**Homo sapiens PHLDB1 (Pleckstrin homology-like domain family B member 1) (entries 1 to 242 of 726)**

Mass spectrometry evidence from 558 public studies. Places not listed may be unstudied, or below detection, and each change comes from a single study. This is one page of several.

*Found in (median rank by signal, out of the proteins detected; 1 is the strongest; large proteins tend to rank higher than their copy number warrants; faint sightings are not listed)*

  teratoma | #95 of 3400 (1 study)
  osteoblasts | #420 of 7100 (1 study)
  synovial membrane | #560 of 7000 (1 study)
  fibroblasts (Homo sapiens with Murine respirovirus) | #620 of 7300 (1 study)
  renal proximal tubular epithelial cells | #660 of 7500 (1 study)
  renal proximal tubular epithelial cells (Homo sapiens with BK polyomavirus) | #660 of 7500 (1 study)
  MRC-5 cells (Homo sapiens with Simian adenovirus Y25 with Severe acute respiratory syndrome coronavirus 2) | #620 of 5900 (1 study)
  CHME3 cells | #500 of 3800 (1 study)
  kidney tubular epithelial cells | #840 of 9200 (1 study)
  aortic smooth muscle cells | #730 of 5300 (1 study)
  TIG-3 cells | #830 of 6700 (1 study)
  vertebra | #780 of 5700 (1 study)
  giant cell tumor of bone cells | #890 of 7000 (1 study)
  HFFF2 cells | #870 of 6700 (1 study)
  SGBS preadipocytes | #550 of 2600 (1 study)
  HFFF-TERT fibroblasts | #910 of 6900 (2 studies, 810 to 1000)
  valve interstitial cells | #960 of 7600 (1 study)
  osteosarcoma cells | #970 of 7100 (1 study)
  HFFF-TERT fibroblasts (Homo sapiens with Vaccinia virus) | #970 of 6900 (2 studies, 850 to 1100)
  pancreatic stellate cells | #780 of 4200 (1 study)
  A-498 cells | #1100 of 7400 (1 study)
  1321N1 cells | #1300 of 11000 (1 study)
  mesangial cells | #1000 of 6800 (1 study)
  soleus muscle | #980 of 5800 (1 study)
  tumor interstitial fluid | #640 of 2200 (1 study)
  iPSC-derived astrocytes (Homo sapiens with JC polyomavirus) | #1200 of 7600 (1 study)
  foreskin fibroblasts | #990 of 4900 (2 studies, 720 to 1300)
  embryoid bodies | #1200 of 7200 (1 study)
  cancer-associated fibroblasts | #1200 of 6700 (2 studies, 540 to 1900)
  HFFF-TERT fibroblasts (Homo sapiens with human cytomegalovirus) | #1100 of 5800 (1 study)
  pericytes | #1200 of 6500 (1 study)
  lentoid bodies | #1400 of 8700 (1 study)
  mesenchymal stem cells | #1200 of 6300 (3 studies, 980 to 2100)
  tumor | #1200 of 6200 (1 study)
  white matter | #1300 of 6900 (1 study)
  mitral valve | #860 of 3000 (1 study)
  pericytes (Homo sapiens with Severe acute respiratory syndrome coronavirus 2) | #1300 of 6500 (1 study)
  dental pulp stem cells | #1100 of 4400 (1 study)
  pericytes (Homo sapiens with Human immunodeficiency virus 1 with Severe acute respiratory syndrome coronavirus 2) | #1300 of 6500 (1 study)
  fibroblasts (Homo sapiens with Human betaherpesvirus 5) | #1400 of 6900 (1 study)
  ovarian clear cell carcinoma cells | #1300 of 6100 (1 study)
  pancreatic tumor | #1500 of 8200 (2 studies, 1400 to 1600)
  RCC4 cells | #1300 of 6300 (1 study)
  UPMM2 cells | #920 of 3000 (1 study)
  BJ-5ta cells | #1400 of 6400 (1 study)
  bone marrow mesenchymal stem cells | #1300 of 5500 (2 studies, 500 to 2000)
  1BR3-hTERT cells | #1500 of 7400 (1 study)
  iPSC-derived retinal pigment epithelium | #1500 of 7600 (1 study)
  pancreatic stroma | #800 of 2000 (1 study)
  ARPE-19 cells | #1500 of 6600 (2 studies, 820 to 2100)
  C-28/I2 cells | #1100 of 3800 (1 study)
  adipocytes | #1100 of 3700 (2 studies, 670 to 1600)
  heart left ventricle | #1400 of 5500 (3 studies, 1100 to 3400)
  iPSC-derived neural cells | #1700 of 8300 (1 study)
  pleura | #1400 of 5500 (1 study)
  midbrain organoids | #1500 of 6300 (1 study)
  skull | #1400 of 5100 (1 study)
  MRC-5 cells | #1400 of 4700 (2 studies, 640 to 2100)
  right atrium | #1400 of 5200 (2 studies, 990 to 1900)
  UPMM3 cells | #1100 of 3200 (1 study)
  synovial fibroblasts | #1300 of 4100 (2 studies, 1200 to 1400)
  PNT1A cells | #1500 of 5300 (1 study)
  HLE-B3 cells | #1400 of 4600 (1 study)
  fibroblasts | #1700 of 6800 (5 studies, 390 to 4000)
  cancer cell lines | #1700 of 6900 (2 studies, 1400 to 2100)
  WM239A cells | #1800 of 7200 (1 study)
  HFFF-TERT fibroblasts (Homo sapiens with Human betaherpesvirus 5) | #1800 of 7000 (2 studies, 1600 to 1900)
  HK-2 cells (Homo sapiens with Severe acute respiratory syndrome coronavirus 2) | #1400 of 4300 (1 study)
  hTERT RPE-1 cells | #1800 of 7100 (3 studies, 740 to 2400)
  kidney tubulointerstitium | #1800 of 6800 (1 study)
  MD55A3 cells | #1900 of 7700 (1 study)
  brown adipocytes | #1200 of 3100 (1 study)
  embryonic stem cells | #2100 of 9000 (3 studies, 1800 to 4000)
  ERα-CALUX cells | #1500 of 4700 (1 study)
  CHP-212 cells | #980 of 1900 (1 study)
  coronary artery smooth muscle cells | #1300 of 3600 (2 studies, 1300 to 1400)
  myoblasts | #1300 of 3400 (1 study)
  subcutaneous adipose tissue | #1300 of 3100 (4 studies, 970 to 2300)
  visceral adipose tissue | #1100 of 2400 (2 studies, 970 to 1200)
  germinal vesicle oocytes | #1800 of 6000 (1 study)
  LM2 cells | #2000 of 7400 (1 study)
  Hs 578T cells | #1700 of 5600 (2 studies, 1600 to 1900)
  pancreatic neuroendocrine neoplasm | #1900 of 7000 (1 study)
  D283 Med cells | #2300 of 9600 (1 study)
  astrocytes | #1600 of 4800 (2 studies, 1500 to 1800)
  myoblasts (Homo sapiens with Zika virus) | #1300 of 3300 (1 study)
  induced neurons | #2100 of 7800 (2 studies, 1900 to 2200)
  granulosa cells | #1800 of 5700 (1 study)
  anterior lens capsule | #1700 of 5500 (1 study)
  kidney tubules | #1700 of 5000 (1 study)
  EA.hy926 cells | #2100 of 7900 (2 studies, 1800 to 2400)
  bone marrow mesenchymal stromal cells | #1700 of 4800 (2 studies, 1100 to 2200)
  HT-29 cells | #2300 of 9100 (3 studies, 860 to 3600)
  IMR-90 cells | #2100 of 7500 (1 study)
  RPE1 cells | #1700 of 4600 (3 studies, 1700 to 2600)
  kidney organoids | #1600 of 4200 (1 study)
  differentiated neural progenitor cells | #1900 of 5900 (1 study)
  BT-20 cells | #2200 of 8100 (1 study)
  DKFZ-BT40 cells | #1900 of 5600 (1 study)
  meibomian gland carcinoma cells | #1500 of 3800 (1 study)
  urothelial cells (Homo sapiens with BK polyomavirus) | #2200 of 7500 (1 study)
  HFFF2 cells (Homo sapiens with Human betaherpesvirus 5) | #2100 of 6800 (1 study)
  substantia nigra | #1800 of 5200 (1 study)
  SW1990 cells | #2100 of 7000 (1 study)
  articular chondrocytes | #2200 of 7200 (1 study)
  urothelial cells | #2300 of 7500 (1 study)
  prefrontal cortex | #2400 of 8500 (1 study)
  liver sinusoidal endothelial cells | #2200 of 6800 (1 study)
  glioblastoma tumor | #1500 of 3100 (1 study)
  left atrium | #1900 of 5300 (1 study)
  fibroblasts (Homo sapiens with human cytomegalovirus) | #2200 of 6600 (1 study)
  GSC456 glioblastoma stem cells | #2200 of 7000 (1 study)
  SK-N-SH cells (Homo sapiens with Severe acute respiratory syndrome coronavirus 2) | #1800 of 4600 (1 study)
  placenta barrier model | #2300 of 7000 (1 study)
  glioblastoma cells | #2200 of 6800 (4 studies, 2000 to 2700)
  proximal tubular epithelial cells | #2200 of 6400 (1 study)
  glomerulus | #1500 of 2900 (2 studies, 1100 to 1900)
  HUVEC | #2200 of 6500 (5 studies, 1800 to 3700)
  SaOS-2 cells | #2000 of 5400 (2 studies, 2000 to 2100)
  pancreatic tumor stroma | #1200 of 1900 (1 study)
  U2OS cells | #2300 of 6600 (13 studies, middle half 1700 to 3100)
  skin fibroblasts | #1700 of 3900 (8 studies, middle half 1500 to 1900)
  WI-38 cells | #1400 of 2500 (1 study)
  LS1034 cells | #2500 of 7900 (1 study)
  astrocytes (Homo sapiens with Severe acute respiratory syndrome coronavirus 2) | #2100 of 5600 (1 study)
  cardiac fibroblasts | #1600 of 3200 (2 studies, 1100 to 2100)
  trophectoderm stem cells | #1500 of 3000 (1 study)
  cholangiocytes | #2400 of 7500 (1 study)
  hepatic stellate cells | #2300 of 6400 (1 study)
  left ventricle | #2000 of 5000 (5 studies, 2000 to 2600)
  fibroblastic foci | #1500 of 2700 (1 study)
  BT40 cells | #2000 of 4600 (1 study)
  pancreatic duct-like organoids | #2000 of 5000 (2 studies, 1400 to 2700)
  dermal fibroblasts | #2200 of 5700 (9 studies, middle half 2000 to 2800)
  skeletal muscle myotubes | #1700 of 3400 (2 studies, 1300 to 2100)
  HPNE cells | #2100 of 4900 (1 study)
  H4 cells | #2100 of 5100 (1 study)
  Mast97 cells | #2800 of 8700 (1 study)
  RPTEC/TERT1 cells | #1900 of 4000 (1 study)
  HFF-1 cells | #2100 of 4700 (4 studies, 1600 to 2700)
  small airway | #1600 of 2600 (1 study)
  aortic endothelial cells | #2400 of 6100 (2 studies, 1600 to 3200)
  iPSC-derived midbrain progenitor cells | #2500 of 6700 (1 study)
  spleen | #1700 of 3200 (1 study)
  lung | #2600 of 7300 (4 studies, 1700 to 3300)
  iPSC-derived astrocytes | #2500 of 6800 (4 studies, 1100 to 3700)
  bone marrow mesenchymal progenitor cells | #1800 of 3500 (1 study)
  lung endothelial cells | #2800 of 8500 (1 study)
  breast | #2300 of 5900 (3 studies, 1700 to 3200)
  MAST109 cells | #2900 of 8700 (1 study)
  PANC-1 and stellate cell co-culture | #1400 of 2200 (1 study)
  glioma stem cells | #2800 of 8500 (2 studies, 1800 to 3800)
  myocardium | #2400 of 6000 (1 study)
  MCF7 and T47D cells | #2600 of 7400 (1 study)
  iPSC-derived neuronal cells | #2700 of 7600 (1 study)
  iPSC-derived endothelial cells | #2500 of 6700 (1 study)
  blood outgrowth endothelial cells | #2800 of 8300 (1 study)
  DKFZ-BT66 cells | #2300 of 5700 (1 study)
  cartilage chondrocytes | #1700 of 3100 (1 study)
  astrocytes (Homo sapiens with Human immunodeficiency virus 1 with Severe acute respiratory syndrome coronavirus 2) | #2300 of 5600 (1 study)
  MEL202 R625G-DEG cells | #2800 of 7900 (1 study)
  neural stem cells | #2800 of 8400 (2 studies, 2600 to 3100)
  HBEC3-KT cells | #2100 of 4600 (1 study)
  SW480 cells | #2700 of 7400 (6 studies, 1500 to 3200)
  KCNR cells | #2900 of 8700 (1 study)
  SCC13 cells | #2100 of 4400 (1 study)
  Tig120 fibroblasts | #1900 of 3500 (1 study)
  luminal progenitor cells | #2400 of 5800 (1 study)
  brain | #2400 of 5700 (2 studies, 2100 to 2700)
  SW1710 cells | #1600 of 2500 (1 study)
  NB1 cells | #3000 of 8300 (2 studies, 1800 to 4100)
  hTERT-BJ-5ta fibroblasts | #1600 of 2300 (1 study)
  metastatic pancreatic ductal adenocarcinoma tumor | #2700 of 7000 (1 study)
  aortic valve | #2000 of 3800 (1 study)
  iPSC-derived myoblasts | #2500 of 5700 (1 study)
  kidney | #2200 of 4500 (3 studies, 1700 to 3300)
  HT-1080 cells | #3100 of 8500 (2 studies, 2500 to 3600)
  SK-OV-3 cells | #2300 of 4800 (3 studies, 1600 to 2600)
  kidney endothelial cells | #3100 of 8500 (1 study)
  THP-1 macrophages (Homo sapiens with Vaccinia virus) | #2800 of 7200 (1 study)
  entorhinal cortex | #2400 of 4800 (1 study)
  OKF6/TERT1 cells | #2200 of 4100 (1 study)
  exocrine pancreas parenchyma | #1700 of 2500 (1 study)
  HMC3 cells | #3100 of 8100 (2 studies, 2200 to 3900)
  brain microvascular endothelial cells | #2400 of 5100 (4 studies, 1900 to 2800)
  temporal artery | #2200 of 4200 (1 study)
  ACHN cells | #2000 of 3400 (1 study)
  KGN cells | #2200 of 4100 (3 studies, 2000 to 2400)
  coronary artery endothelial cells | #2400 of 4800 (2 studies, 2300 to 2600)
  cardiac endothelial cells | #3200 of 8400 (1 study)
  HFF-1 cells (Homo sapiens with Monkeypox virus) | #1900 of 3000 (1 study)
  HaCaT cells | #3200 of 8400 (3 studies, 2200 to 4000)
  HFF-1 cells (Homo sapiens with Human betaherpesvirus 5) | #2600 of 5100 (1 study)
  SNU-C5 cells (Homo sapiens with Escherichia coli) | #3500 of 9100 (1 study)
  stem cell-derived cardiomyocyte aggregates | #2300 of 4000 (1 study)
  breast tumor | #2800 of 5800 (2 studies, 2400 to 3100)
  melanoma | #3100 of 7400 (2 studies, 2200 to 4100)
  endothelial colony forming cells | #3300 of 8300 (1 study)
  SNU-C5 cells | #3300 of 8000 (1 study)
  testis | #2800 of 5700 (1 study)
  lung microvascular endothelial cells | #2500 of 4600 (1 study)
  medulloblastoma tumor | #3400 of 8300 (1 study)
  LX-2 cells | #3200 of 7300 (2 studies, 2900 to 3400)
  hippocampus | #2500 of 4700 (2 studies, 2200 to 2900)
  MDA-MB-231 cells | #3000 of 6400 (14 studies, middle half 2600 to 3400)
  Caco-2 cells | #3100 of 7100 (2 studies, 1500 to 4700)
  head and neck squamous cell carcinoma tumor | #3600 of 9200 (1 study)
  SK-MEL-28 cells | #3900 of 11000 (1 study)
  heart | #2500 of 4300 (2 studies, 2200 to 2700)
  NCI-H292 cells | #2900 of 6000 (1 study)
  2-cell embryo | #2900 of 6100 (1 study)
  SNU-423 cells | #3100 of 6600 (1 study)
  Hep3B2.1-7 cells | #3100 of 6600 (1 study)
  low-grade serous ovarian carcinoma cell lines | #2800 of 5500 (1 study)
  U251 cells | #3100 of 6600 (2 studies, 2700 to 3500)
  dermal lymphatic endothelial cells | #2600 of 4600 (1 study)
  colon submucosa/wall | #2100 of 3000 (1 study)
  skin | #2500 of 4200 (6 studies, 760 to 3500)
  brain endothelial cells | #3500 of 8500 (1 study)
  A375R cells | #2900 of 5600 (1 study)
  pelvis | #2800 of 5400 (1 study)
  UPMD2 cells | #2200 of 3200 (1 study)
  KURAMOCHI cells | #2700 of 5100 (1 study)
  PSN1 cells | #3600 of 8900 (1 study)
  A549 cells (Homo sapiens with Influenza A virus) | #3600 of 8600 (1 study)
  colon goblet cells | #3200 of 6800 (1 study)
  H226 cells | #2200 of 3100 (1 study)
  SUM159PT cells | #3100 of 6400 (3 studies, 2500 to 3300)
  colorectal cancer organoids | #3000 of 6200 (1 study)
  liver endothelial cells | #3500 of 8400 (1 study)
  adipose-derived stem cells | #2100 of 3100 (1 study)
  A2780 cells | #3300 of 7300 (3 studies, 3100 to 4500)
  craniopharyngioma | #2800 of 5300 (1 study)
  prostate cancer cells | #3600 of 8400 (2 studies, 1800 to 5300)
  skin tumor | #3200 of 6500 (1 study)
  MFM223 and MDA-MB-231 cells | #3300 of 6900 (1 study)
  Panc 10.05 cells | #2900 of 5500 (1 study)
  cultured adipocytes | #3100 of 6000 (1 study)
  umbilical vein endothelial cells | #3100 of 5900 (3 studies, 3000 to 3400)
  hippocampal graft (Homo sapiens with Mus musculus) | #3500 of 7600 (1 study)
  thoracic aorta | #3300 of 6800 (1 study)
  colorectal adenoma | #2900 of 5200 (2 studies, 2500 to 3300)